Trehalose

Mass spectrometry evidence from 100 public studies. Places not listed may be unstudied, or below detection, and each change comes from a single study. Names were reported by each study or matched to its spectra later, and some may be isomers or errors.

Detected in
feces (Homo sapiens); 5 studies
blood serum (Mus musculus); 5 studies
blood serum (Homo sapiens); 4 studies
cultured cells (Saccharomyces cerevisiae); 4 studies
cultured cells (Escherichia coli); 3 studies
leaf (Lactuca sativa); 3 studies
liver (Mus musculus); 3 studies
shoot (Arabidopsis thaliana); 2 studies
leaf (Arabidopsis thaliana); 2 studies
urine (Homo sapiens); 2 studies
kidney (Mus musculus); 2 studies
cecal contents (Mus musculus); 2 studies
leaf (Oryza sativa); 2 studies
cultured cells (Acinetobacter johnsonii); 1 study
cultured cells (Acinetobacter radioresistens); 1 study
seedling (Arabidopsis thaliana); 1 study
seedling shoots (Arabidopsis thaliana); 1 study
inflorescence (Arabidopsis thaliana); 1 study
root (Arabidopsis thaliana); 1 study
cultured cells (Auxenochlorella protothecoides); 1 study
blood serum (Bos indicus); 1 study
blood plasma (Bos taurus); 1 study
uterine fluid (Bos taurus); 1 study
hypocotyl explant (Brassica napus); 1 study
cultured cells (Breviolum minutum); 1 study
L1 larva (Caenorhabditis elegans); 1 study
embryo (Danio rerio); 1 study
fruit (Fragaria x ananassa); 1 study
cultured cells (Haemophilus influenzae); 1 study
scalp (Homo sapiens); 1 study
jejunum lumen (Homo sapiens); 1 study
saliva (Homo sapiens); 1 study
A549 cells (Homo sapiens); 1 study
A549 cells (Homo sapiens with Rickettsia parkeri); 1 study
rectal tumor (Homo sapiens); 1 study
HT-1080 cells (Homo sapiens); 1 study
red blood cells (Homo sapiens with Babesia divergens); 1 study
embryo (Hordeum vulgare); 1 study
fruit (Malus domestica); 1 study
pupa (Megachile rotundata); 1 study
juvenile (Metacarcinus magister); 1 study
cultured cells (Mortierella alpina); 1 study
blood plasma (Mus musculus); 1 study
blood serum (Mus musculus with Pseudomonas aeruginosa); 1 study
feces (Mus musculus); 1 study
cecal contents (Mus musculus with Bacteroides thetaiotaomicron with Clostridium sporogenes with Escherichia coli); 1 study
cecal contents (Mus musculus with Bacteroides thetaiotaomicron with Clostridium sporogenes with Escherichia coli with Clostridioides difficile); 1 study
hippocampus (Mus musculus); 1 study
hypothalamus (Mus musculus); 1 study
medulla (Mus musculus); 1 study
midbrain (Mus musculus); 1 study
olfactory bulb (Mus musculus); 1 study
pons (Mus musculus); 1 study
thalamus (Mus musculus); 1 study
basal ganglia (Mus musculus); 1 study
heart ventricle (Mus musculus); 1 study
skeletal muscle (Mus musculus); 1 study
subcutaneous adipose tissue (Mus musculus); 1 study
spleen (Mus musculus); 1 study
urine (Mus musculus); 1 study
cecal contents (Mus musculus with Eggerthella lenta); 1 study
large intestine contents (Mus musculus); 1 study
large intestine contents (Mus musculus with Eggerthella lenta); 1 study
small intestine contents (Mus musculus); 1 study
small intestine contents (Mus musculus with Eggerthella lenta); 1 study
heart (Mus musculus); 1 study
lung tumor-derived cell lines (Mus musculus); 1 study
bone marrow-derived macrophages (Mus musculus with Mycobacterium tuberculosis); 1 study
cultured cells (Navicula perminuta); 1 study
cultured cells (Nitzschia lecointei); 1 study
leaf (Ocimum basilicum); 1 study
caryopsis (Oryza sativa); 1 study
grain (Oryza sativa); 1 study
whole plant (Oryza sativa); 1 study
leaf (Panicum maximum); 1 study
leaf (Populus tremula x Populus tremuloides); 1 study
cultured cells (Prochlorococcus marinus); 1 study
cultured cells (Prochlorococcus marinus with Prochlorococcus phage P-SSP7); 1 study
urine (Rattus norvegicus); 1 study
cerebral cortex (Rattus norvegicus); 1 study
cultured cells (Sinorhizobium meliloti); 1 study
leaf (Sisymbrium officinale); 1 study
ovary (Solanum lycopersicum); 1 study
cultured cells (Streptococcus gordonii); 1 study
cultured cells (Streptococcus mutans); 1 study
cultured cells (Streptococcus oralis); 1 study
cultured cells (Symbiodinium microadriaticum); 1 study
root (Thesium chinense); 1 study
haustorium (Thesium chinense); 1 study
cultured cells (Toxoplasma gondii); 1 study
seed (Vigna unguiculata); 1 study
wine (Vitis vinifera); 1 study
leaf (Zea mays); 1 study
kernel (Zea mays); 1 study
open ocean surface seawater (microbial community); 1 study
sea ice (microbial community); 1 study
feces (microbial community with Canis lupus familiaris); 1 study
cultured cells (microbial community); 1 study
surface seawater (microbial community); 1 study
oceanic water column (microbial community); 1 study

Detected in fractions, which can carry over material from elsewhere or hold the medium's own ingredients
skeletal muscle, mitochondrial matrix (Mus musculus); 2 studies
skeletal muscle, extramitochondrial buffer (Mus musculus); 2 studies
cultured cells, culture medium (Acinetobacter johnsonii); 1 study
cultured cells, culture medium (Acinetobacter radioresistens); 1 study
cultured cells, culture medium (Eggerthella lenta); 1 study
cultured cells, culture medium (Escherichia coli); 1 study
BT-474 cells, culture medium (Homo sapiens); 1 study
skeletal muscle, mitochondria (Mus musculus); 1 study
surface seawater, particulate matter (microbial community); 1 study
reactor water, culture medium (microbial community); 1 study

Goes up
serum of gnotobiotic male C57BL/6J mice; E. lenta AB12n2 colonization vs germ-free: 1.5x (n=4)
intracellular metabolites of Sinorhizobium meliloti Rm2011 cells grown in M9 minimal medium with sucrose; pSymB deletion vs wild type: 8.1x (n=5)
intracellular metabolites of Sinorhizobium meliloti Rm2011 cells grown in M9 minimal medium with sucrose; pSymA and pSymB double deletion vs wild type: 5.9x (n=5)
Microchloropsis gaditana NIES 2587 cells grown in F/2 medium; high CO2 (3%) vs very-low CO2 (0.03%), 24 h: 14x (n=3)
Streptococcus gordonii DL1 cells grown in chemically defined medium with 0.2% glucose; 5% D-tagatose vs no D-tagatose, both with 0.2% glucose: 3.4x (n=4)
met6 knockout Saccharomyces cerevisiae CEN.PK cells; 2 h methionine removal vs 0 h (methionine-supplemented): 6x (n=3)
met6 knockout Saccharomyces cerevisiae CEN.PK cells; 4 h methionine removal vs 0 h (methionine-supplemented): 45x (n=3)
met6 knockout Saccharomyces cerevisiae CEN.PK cells; 15 h methionine removal vs 0 h (methionine-supplemented): 94x (n=3)
SAM1 SAM2 double-knockout Saccharomyces cerevisiae cells (CEN.PK); 2 h after SAM withdrawal vs 0 h: 8.4x (n=3)
SAM1 SAM2 double-knockout Saccharomyces cerevisiae cells (CEN.PK); 4 h after SAM withdrawal vs 0 h: 24x (n=3)
SAM1 SAM2 double-knockout Saccharomyces cerevisiae cells (CEN.PK); 6 h after SAM withdrawal vs 0 h: 36x (n=3)
SAM1 SAM2 double-knockout Saccharomyces cerevisiae cells (CEN.PK); 15 h after SAM withdrawal vs 0 h: 62x (n=3)
L1 larvae of Caenorhabditis elegans; starvation (4 h) vs feeding (4 h), both empty vector RNAi: 1.7x (n=3)
rosette leaves of 3-week-old Arabidopsis thaliana Col-0 (DR5 line) plants; drought for 14 days vs well-watered, hda6 mutant: 2.4x (n=4)
leaves of in vitro cultured hybrid aspen T89 shoots; 2.0% PEG6000 vs no PEG6000 in AtGolS2 line 14: 3.8x (n=5)
particulate microbial community from surface seawater (15 m) of the North Pacific Subtropical Gyre; 18:00 vs 06:00 sampling time: 16x (n=21)
ovaries of Micro-Tom tomato plants; pollination vs no pollination at 2 days after anthesis, wild type: 21x (n=6)
ovaries of Micro-Tom tomato plants; procera mutant vs wild type, 2 days after anthesis, no pollination: 74x (n=6)
human A+ erythrocyte cultures (pellets); Babesia divergens infection vs uninfected: quantified only in Infected RBC (n=3)
seeds of cowpea (Vigna unguiculata); germinated 24 h (30 °C, 6 h light, 110% water) vs soaked 5 h: 1600000x (n=3)
seeds of cowpea (Vigna unguiculata); 35 °C vs 25 °C germination, both dark and 80% water: 1.6x (n=3)
shoots of Arabidopsis thaliana accession Bur-0; nitrogen deficiency vs nitrogen sufficient, both well watered: 1.7x (n=7)
shoots of Arabidopsis thaliana accession Bur-0; combined drought and nitrogen deficiency vs well watered nitrogen sufficient: 1.5x (n=7)

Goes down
cecum content of 12-week-old mice; simplified microbiota colonization vs germ-free: 10x (n=8)
cecum content of 12-week-old mice; SPF microbiota colonization vs germ-free: 5.5x (n=7)
third leaf of red leaf lettuce (cv. Banchu Red Fire) seedlings grown hydroponically; blue LED (470 nm) vs white fluorescent light, 1 day at 300 µmol/(m2 s): 6.9x (n=4)
particulate microbial community from surface seawater (15 m) of the North Pacific Subtropical Gyre; 02:00 vs 14:00 sampling time: 8.9x (n=17)
seeds of cowpea (Vigna unguiculata); soaked 5 h vs control (unsoaked) seeds: 470000x (n=3)
uterine fluid of Holstein dairy cows; cows with metritis vs matched cows without metritis, on the day of metritis diagnosis: 1.9x (n=52)